Os02g0829800 protein (Os02g0829800) in Oryza sativa

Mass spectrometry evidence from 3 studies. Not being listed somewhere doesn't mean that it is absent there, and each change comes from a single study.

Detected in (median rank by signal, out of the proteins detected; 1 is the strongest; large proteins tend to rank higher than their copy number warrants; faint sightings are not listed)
- cultured cells	#1200 of 1900 (1 study)
- shoot	#2800 of 4300 (1 study)
- shoot (Oryza sativa with Rhizoctonia solani)	#2900 of 4300 (1 study)
- leaf	#4900 of 7800 (1 study)